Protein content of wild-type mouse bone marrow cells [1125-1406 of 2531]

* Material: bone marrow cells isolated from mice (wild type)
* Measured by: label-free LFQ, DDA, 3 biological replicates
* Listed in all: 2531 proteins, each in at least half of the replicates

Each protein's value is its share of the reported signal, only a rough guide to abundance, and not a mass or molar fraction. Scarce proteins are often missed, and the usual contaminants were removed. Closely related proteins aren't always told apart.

| symbol | abundance (%) |
| --- | --- |
| Pnp2 | 0.014 |
| Ndufb8 | 0.014 |
| Ppa1 | 0.013 |
| Alas2 | 0.013 |
| Gnb1 | 0.013 |
| Ilf3 | 0.013 |
| Psmb7 | 0.013 |
| Vav1 | 0.013 |
| Hm13 | 0.013 |
| Anxa4 | 0.013 |
| Stoml2 | 0.013 |
| Lmnb2 | 0.013 |
| Ivd | 0.013 |
| Hsph1 | 0.013 |
| Ewsr1 | 0.013 |
| Ttll12 | 0.013 |
| Nt5c2 | 0.013 |
| Aifm1 | 0.013 |
| Arrb1 | 0.013 |
| Eif2a | 0.013 |
| Fdps | 0.013 |
| Pdhx | 0.013 |
| Ndufb4 | 0.013 |
| Tomm40 | 0.013 |
| Smu1 | 0.013 |
| Dlat | 0.013 |
| Sugt1 | 0.013 |
| Pdcd4 | 0.013 |
| Srp72 | 0.013 |
| Plec | 0.013 |
| Sgpl1 | 0.013 |
| Grk2 | 0.013 |
| Ube2i | 0.013 |
| Top2b | 0.013 |
| H2-K1 | 0.013 |
| Atp6v1g1 | 0.013 |
| Adss1 | 0.013 |
| Shmt1 | 0.013 |
| Pdxk | 0.013 |
| Ddt | 0.013 |
| Ehd4 | 0.013 |
| Grpel1 | 0.013 |
| Adk | 0.013 |
| Pitrm1 | 0.013 |
| B4galnt1 | 0.013 |
| Hsd17b4 | 0.013 |
| Arf5 | 0.013 |
| Lars1 | 0.013 |
| Pdlim1 | 0.012 |
| Acsf2 | 0.012 |
| Tmem43 | 0.012 |
| Itgal | 0.012 |
| Csnk2b | 0.012 |
| Casp1 | 0.012 |
| Qars1 | 0.012 |
| Ndufa9 | 0.012 |
| Psmd14 | 0.012 |
| Nup205 | 0.012 |
| Ube2o | 0.012 |
| Ddx39a | 0.012 |
| Hmgcl | 0.012 |
| Psmb9 | 0.012 |
| Nars1 | 0.012 |
| Ndufa2 | 0.012 |
| Rprd1b | 0.012 |
| Pml | 0.012 |
| Sap18 | 0.012 |
| Gpd1l | 0.012 |
| Ppm1g | 0.012 |
| Dnm1l | 0.012 |
| Pon2 | 0.012 |
| Mob4 | 0.012 |
| Chchd3 | 0.012 |
| Atp6v1e1 | 0.012 |
| Lig1 | 0.012 |
| Lman2 | 0.012 |
| Fmr1 | 0.012 |
| Lsm4 | 0.012 |
| Htra2 | 0.012 |
| Aldh3b1 | 0.012 |
| Csde1 | 0.012 |
| Lrrc47 | 0.012 |
| Hnrnpll | 0.012 |
| Nampt | 0.012 |
| Nup155 | 0.012 |
| Csk | 0.012 |
| Raver1 | 0.012 |
| Ufl1 | 0.012 |
| Actr1a | 0.012 |
| Ldhb | 0.012 |
| Plcg2 | 0.012 |
| Itga4 | 0.012 |
| Ctss | 0.012 |
| Chmp1b1 | 0.012 |
| Hpcal1/Hpca | 0.012 |
| Ass1 | 0.012 |
| Myo1g | 0.012 |
| Smarcc1 | 0.012 |
| Snw1 | 0.012 |
| Kgd4 | 0.012 |
| Glrx5 | 0.012 |
| Hnrnpa0 | 0.012 |
| Elmo1 | 0.012 |
| Acaa1a/Acaa1b | 0.012 |
| Etfdh | 0.012 |
| Ifi35 | 0.012 |
| Msh6 | 0.012 |
| Marcks | 0.012 |
| Pold1 | 0.012 |
| Rad23a | 0.012 |
| Adam10 | 0.012 |
| Cisd1 | 0.012 |
| Sbds | 0.012 |
| Plekho2 | 0.012 |
| Pdap1 | 0.012 |
| Ubtf | 0.012 |
| Bcl2l13 | 0.012 |
| Apobec3 | 0.012 |
| Necap2 | 0.012 |
| Rab35 | 0.012 |
| Sord | 0.012 |
| Ppp2r1b | 0.012 |
| Il16 | 0.012 |
| Snrpb2 | 0.011 |
| Macf1 | 0.011 |
| Prkar1a | 0.011 |
| Nceh1 | 0.011 |
| Tomm22 | 0.011 |
| Srp54 | 0.011 |
| Sp100 | 0.011 |
| Dis3 | 0.011 |
| Capns1 | 0.011 |
| Rad23b | 0.011 |
| Chd4 | 0.011 |
| Smarca4 | 0.011 |
| Zmpste24 | 0.011 |
| Dazap1 | 0.011 |
| Dock8 | 0.011 |
| Banf1 | 0.011 |
| Ipo7 | 0.011 |
| Flnb | 0.011 |
| Rnf123 | 0.011 |
| Ankrd44 | 0.011 |
| Tpp2 | 0.011 |
| Mtarc2 | 0.011 |
| Ampd3 | 0.011 |
| Mtdh | 0.011 |
| Ckb | 0.011 |
| Apex1 | 0.011 |
| Ckap5 | 0.011 |
| Pfdn6 | 0.011 |
| Sec23b | 0.011 |
| Gpd2 | 0.011 |
| Ddx19a | 0.011 |
| Aprt | 0.011 |
| Supt5h | 0.011 |
| Nudt5 | 0.011 |
| Wars1 | 0.011 |
| Mmrn1 | 0.011 |
| Yars1 | 0.011 |
| Prpsap1 | 0.011 |
| Acot9/Acot10 | 0.011 |
| Fcer1g | 0.011 |
| Ap3b1 | 0.011 |
| Uqcrb | 0.011 |
| Dhrs7 | 0.011 |
| Gys1 | 0.011 |
| Cmas | 0.011 |
| Arhgef1 | 0.011 |
| Kif5b | 0.011 |
| Ncbp1 | 0.011 |
| Apbb1ip | 0.011 |
| Spn | 0.011 |
| Tm9sf3 | 0.011 |
| Atp5mf | 0.011 |
| Ddx46 | 0.011 |
| Mzb1 | 0.01 |
| Asf1b/Asf1a | 0.01 |
| Fam107b | 0.01 |
| Prpf4 | 0.01 |
| Scamp2 | 0.01 |
| Inpp5d | 0.01 |
| Nfu1 | 0.01 |
| Rfc2 | 0.01 |
| Xrn2 | 0.01 |
| Vps4b | 0.01 |
| Arhgef6 | 0.01 |
| Snrnp40 | 0.01 |
| Nsun2 | 0.01 |
| Usp7 | 0.01 |
| Naxe | 0.01 |
| Abi1 | 0.01 |
| Ctps1 | 0.01 |
| Rfc3 | 0.01 |
| Rnaset2b/Rnaset2a | 0.01 |
| Wdr5 | 0.01 |
| Dynll2 | 0.01 |
| Sdcbp | 0.01 |
| Gcn1 | 0.01 |
| Was | 0.01 |
| Tubb1 | 0.01 |
| Hdlbp | 0.01 |
| Tut7 | 0.01 |
| Tcn2 | 0.01 |
| Pcyt1a | 0.01 |
| Tbcb | 0.01 |
| Map2k1 | 0.01 |
| Ddx23 | 0.01 |
| Uqcrh | 0.01 |
| Pde2a | 0.01 |
| Gp1bb | 0.01 |
| Wipf1 | 0.0099 |
| Dmtn | 0.0099 |
| Lgals3bp | 0.0099 |
| Rbm14 | 0.0099 |
| Fabp5 | 0.0099 |
| Gtf2b | 0.0099 |
| Olfm4 | 0.0099 |
| Cdv3 | 0.0098 |
| Tcirg1 | 0.0098 |
| Tars1 | 0.0098 |
| Hpf1 | 0.0098 |
| Gls | 0.0098 |
| Glyr1 | 0.0098 |
| Aldh16a1 | 0.0098 |
| Edc4 | 0.0098 |
| Hk2 | 0.0098 |
| Gtpbp1 | 0.0098 |
| Impa2 | 0.0098 |
| Aimp2 | 0.0098 |
| Smarce1 | 0.0097 |
| Rpa2 | 0.0097 |
| Lonp1 | 0.0097 |
| Ndufs6 | 0.0097 |
| Ncapg | 0.0097 |
| Uso1 | 0.0097 |
| Nolc1 | 0.0097 |
| Ly6d | 0.0097 |
| Ikzf1 | 0.0096 |
| Sephs1 | 0.0096 |
| Cnpy2 | 0.0096 |
| Serpine2 | 0.0096 |
| Ndufs2 | 0.0096 |
| Rpa3 | 0.0096 |
| Qdpr | 0.0096 |
| Timm13 | 0.0096 |
| Far1 | 0.0096 |
| Cops4 | 0.0096 |
| Fkbp8 | 0.0096 |
| Hat1 | 0.0096 |
| Btf3 | 0.0096 |
| Acsl5 | 0.0096 |
| Alox5 | 0.0095 |
| Dynlrb1 | 0.0095 |
| Naa50 | 0.0095 |
| Mesd | 0.0095 |
| Ybx3 | 0.0095 |
| Cars1 | 0.0095 |
| Map4 | 0.0095 |
| Ap1g1 | 0.0095 |
| Parvg | 0.0095 |
| Calu | 0.0094 |
| Metap1 | 0.0094 |
| Psmb5 | 0.0094 |
| Thop1 | 0.0094 |
| Dnajc3 | 0.0094 |
| Erlin2 | 0.0094 |
| Eloc | 0.0094 |
| Adprh | 0.0094 |
| Tomm34 | 0.0093 |
| Ak3 | 0.0093 |
| Eps15 | 0.0093 |
| Ndufa12 | 0.0093 |
| Hibadh | 0.0093 |
| Cops2 | 0.0092 |
| Plaa | 0.0092 |
| Ago2 | 0.0092 |
| Eps15l1 | 0.0092 |
| Sh3bgrl | 0.0092 |
| Rsl1d1 | 0.0092 |
| Lsm3 | 0.0091 |
| Isyna1 | 0.0091 |